== Homo sapiens TNK2, Activated CDC42 kinase 1 [Q07912] ==

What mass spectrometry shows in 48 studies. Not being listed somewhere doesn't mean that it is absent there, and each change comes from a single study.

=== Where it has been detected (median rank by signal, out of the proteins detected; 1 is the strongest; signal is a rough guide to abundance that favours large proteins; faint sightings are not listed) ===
Flp-In 293 cells — #1900 of 7700 (1 study)
heart left ventricle — #1800 of 5500 (1 study)
endothelial colony forming cells — #3500 of 8300 (1 study)
OVCAR-8 cells — #3400 of 6600 (1 study)
white matter — #3600 of 6900 (1 study)
SH-SY5Y cells — #4500 of 8400 (1 study)
SK-MEL-28 cells — #5200 of 11000 (1 study)
OCI-Ly1 cells — #4500 of 7900 (1 study)
MM.1S cells — #4200 of 6500 (2 studies, 3200 to 5100)
RC-K8 cells — #4800 of 7800 (1 study)
SW620 cells — #4500 of 6500 (1 study)
1321N1 cells — #5900 of 11000 (1 study)
Ramos cells — #4700 of 6800 (1 study)
iPSC-derived macrophages — #5500 of 9100 (1 study)
LNCaP cells — #5400 of 8800 (1 study)
prefrontal cortex — #5400 of 8500 (1 study)
kidney tubular epithelial cells — #5700 of 9200 (1 study)
MCF7 cells — #5500 of 8000 (3 studies, 3200 to 6200)
HEK293 cells — #6500 of 11000 (1 study)
IMR-90 cells — #6000 of 8800 (1 study)
PC-3 cells — #6200 of 9000 (1 study)
NCI-H660 cells — #6500 of 9500 (1 study)
HCT116 cells — #7500 of 11000 (1 study)
Huh7 cells — #7500 of 11000 (1 study)

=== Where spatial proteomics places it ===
golgi apparatus — SGBS adipocytes

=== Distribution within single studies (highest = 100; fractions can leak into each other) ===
TALL-104 cells 100, MHH-CALL-4 cells 94, COG-LL-402h cells 87, Kasumi-2 cells 87, down to Jurkat cells 34

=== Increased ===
extracellular vesicles isolated from human amniotic fluid; term vs second trimester gestation: 3× (n=6)
primary human CD4 T cells; 100 U interferon-beta vs vehicle at time point 7: 1.8× (n=4)
human KOLF2.1J iPSCs differentiated into neurons in culture; day 10 of neuronal differentiation vs undifferentiated iPSCs: 2.4× (n=5)
human KOLF2.1J iPSCs differentiated into neurons in culture; day 14 of neuronal differentiation vs undifferentiated iPSCs: 4.2× (n=5)
human KOLF2.1J iPSCs differentiated into neurons in culture; day 21 of neuronal differentiation vs undifferentiated iPSCs: 6× (n=5)
human KOLF2.1J iPSCs differentiated into neurons in culture; day 28 of neuronal differentiation vs undifferentiated iPSCs: 8.9× (n=5)
human RC-K8 lymphoma cell clones; ZNF217 knockout vs wild type: 1.7× (n=4)
human SEM B-cell acute lymphoblastic leukemia cells carrying an auxin-inducible degron on CTCF; CTCF degradation by IAA (48 h) vs untreated: 1.4× (n=3)
human naive pluripotent stem cells differentiated in 2D culture toward trophectoderm; 2% DMSO vs N2B27 medium without DMSO: 1.7×
human WI-38 fibroblast cells; aging vs control: 1.5×

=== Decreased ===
washed human blood platelets incubated in platelet-rich plasma; TL12-186 (3 µM, 20 h) vs DMSO: 2× (n=3)
human HCT-116 colon cancer cells; CB039 (24 h) vs DMSO: 2.1× (n=4)
proliferative early-passage human IMR90 lung fibroblasts; DMAG-17 (3 days) vs untreated: 3.5× (n=3)
human induced pluripotent stem cells 201B7 vs human dermal fibroblasts HDF1388 in culture; iPSC 201B7 vs parental dermal fibroblasts: 2.2× (n=3)
human LNCaP cells; compound T (48 h) vs DMSO: 1.6× (n=3)
human MCF7 breast cancer cells; STARD7 shRNA knockdown vs control shRNA: 1.5× (n=3)
human MCF7 breast cancer cells; tamoxifen-resistant (TAMR) vs parental, both serum-starved and unstimulated: quantified only in parental 0 min (n=3)
human MM.1S multiple myeloma cells; E14 (1 µM, 18 h) vs DMSO: 1.6× (n=4)
extracellular vesicles secreted by human MOLM-14 acute myeloid leukemia cells; 100 nM crenolanib vs DMSO control: 1.8× (n=3)
extracellular vesicles secreted by human MOLM-14 acute myeloid leukemia cells; 10 nM crenolanib plus 50 nM HPI-1 vs DMSO control: 1.4× (n=3)
human PaTu-8902 pancreatic cancer cells; 5 uM brequinar (24 h) vs DMSO: 1.3× (n=3)
human PaTu-8902 pancreatic cancer cells; 5 uM brequinar (7 days) vs DMSO: 1.4× (n=3)
in vitro differentiated human SGBS adipocytes; 10 µM TBBPA vs DMSO (8 days): 2.6× (n=4)
in vitro differentiated human SGBS adipocytes; 10 µM TCBPA vs DMSO (8 days): 1.7× (n=4)
human U251 glioblastoma cells under continuous temozolomide treatment; temozolomide for 6 days vs untreated: 1.6× (n=5)

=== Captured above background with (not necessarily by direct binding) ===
anti-HA pull-downs from human A375 melanoma cells; HA-EDEM2 pull-down vs empty vector pull-down: 10× (n=3)
anti-FLAG/STREP affinity purifications from human HEK293T cells; FLAG-STREP-Elongin-C/MYC-Elongin-B pull-down vs FLAG-STREP empty vector pull-down: quantified only in Elongin-C bait (n=3)

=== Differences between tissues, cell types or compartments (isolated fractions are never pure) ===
conditioned medium of human DiFi colorectal cancer cells; exomeres vs extracellular vesicle pellet, 2D culture: quantified only in EV pellet 2D (n=3)
conditioned medium of human DiFi colorectal cancer cells; supermeres vs extracellular vesicle pellet, 2D culture: quantified only in EV pellet 2D (n=3)

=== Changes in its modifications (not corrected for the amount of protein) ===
K131 ubiquitylation (GlyGly on lysine) (Q07912): left atrial appendage tissue of patients undergoing cardiac valve surgery; atrial fibrillation vs sinus rhythm: 4.1× higher (n=3)
S102 phosphorylation (Q07912): human ML-1 cells; 10% serum (10 min) vs untreated: 2.1× lower (n=4)
S724 phosphorylation (Q07912): human BT-474 cells; 10% serum (10 min) vs untreated: 36× lower (n=4)
S724 phosphorylation (Q07912): human HaCaT cells; 10% serum (10 min) vs untreated: 5.7× lower (n=4)
S774 phosphorylation (Q07912): human HaCaT cells; 10% serum (10 min) vs untreated: 62× higher (n=4)
S785 phosphorylation (Q07912): human ML-1 cells; 10% serum (10 min) vs untreated: 3.6× higher (n=4)
S810 phosphorylation (Q07912): human SW837 colorectal cancer cells; MRTX1257 (72 h) vs DMSO: 2.2× lower (n=4)
T517 phosphorylation (Q07912): differentiated human SGBS adipocytes at day 12; 2 µM rosiglitazone vs solvent control: 3.9× higher (n=4)
T517 phosphorylation (Q07912): differentiated human SGBS adipocytes at day 12 vs human SGBS preadipocytes; differentiated adipocytes (solvent) vs preadipocytes: 5.1× higher (n=4)
T857 phosphorylation (Q07912): differentiated human SGBS adipocytes at day 12; 2 µM rosiglitazone vs solvent control: 6× higher (n=4)
Y284 phosphorylation (Q07912): human BL-2 Burkitt lymphoma cells; 30 min anti-IgM stimulation vs unstimulated, both with DMSO solvent: 1.6× higher (n=2)
Y284 phosphorylation (Q07912): washed blood platelets from healthy adult volunteers; CRP-XL (10 µg/ml, 5 min) vs resting: 1.4× lower (n=5)
Y284 phosphorylation (Q07912): human HCT116 colorectal carcinoma cells; regorafenib, vemurafenib and GDC-0994 combination vs vehicle: 4.8× lower (n=2)
Y284 phosphorylation (Q07912): human ML-1 cells; 10% serum (10 min) vs untreated: 1.7× higher (n=4)
Y284 phosphorylation (Q07912): differentiated human SGBS adipocytes at day 12; 2 µM rosiglitazone vs solvent control: 19× higher (n=4)
Y284 phosphorylation (Q07912): differentiated human SGBS adipocytes at day 12 vs human SGBS preadipocytes; differentiated adipocytes (solvent) vs preadipocytes: 2.7× lower (n=4)
Y284 phosphorylation (Q07912): human SW620 colorectal carcinoma cells; regorafenib, selumetinib, vemurafenib and GDC-0994 combination vs vehicle: 2.2× lower (n=2)
Y518 phosphorylation (Q07912): human HaCaT cells; 10% serum (10 min) vs untreated: 2.8× higher (n=4)
Y827 phosphorylation (Q07912): human BL-2 Burkitt lymphoma cells; 30 min anti-IgM stimulation vs unstimulated, both with DMSO solvent: 1.9× higher (n=2)
Y827 phosphotyrosine (Q07912): washed blood platelets from healthy adult volunteers; CRP-XL (10 µg/ml, 5 min) vs resting: 2.9× higher (n=5)
Y827 phosphorylation (Q07912): human BT-474 cells; 10% serum (10 min) vs untreated: 1.7× higher (n=4)
Y827 phosphorylation (Q07912): human HaCaT cells; 10% serum (10 min) vs untreated: 55× higher (n=4)
Y827 tyrosine phosphorylation (Q07912): human HBL1 B-cell lymphoma cells; CSK inhibitor (120 min) vs DMSO: 1.5× lower (n=3)
Y827 phosphorylation (Q07912): human OVCAR-8 ovarian cancer cells; brigatinib (2.5 µM, 1 h) vs untreated: 2.5× lower (n=3)
Y827 phosphorylation (Q07912): human OVCAR-8 ovarian cancer cells; brigatinib (2.5 µM, 24 h) vs untreated: 2.3× lower (n=3)
Y827 phosphorylation (Q07912): human SW620 colorectal carcinoma cells; regorafenib, selumetinib, vemurafenib and GDC-0994 combination vs vehicle: 1.9× lower (n=2)
Y827 tyrosine phosphorylation (Q07912): human TMD8 B-cell lymphoma cells expressing analog-sensitive CSK-T266G; 3-IB-PP1 (15 min) vs DMSO: 1.6× higher (n=2)
Y827 and/or T829 phosphorylation (Q07912): differentiated human SGBS adipocytes at day 12; 2 µM rosiglitazone vs solvent control: 3.9× higher (n=4)
Y827 and/or T829 phosphorylation (Q07912): differentiated human SGBS adipocytes at day 12 vs human SGBS preadipocytes; differentiated adipocytes (solvent) vs preadipocytes: 2.2× higher (n=4)
Y859 phosphorylation (Q07912): human HCT116 colorectal carcinoma cells; regorafenib, vemurafenib and GDC-0994 combination vs vehicle: 3.6× lower (n=2)
Y992 tyrosine phosphorylation (Q07912): human HBL1 B-cell lymphoma cells; CSK inhibitor (120 min) vs DMSO: 2.3× lower (n=3)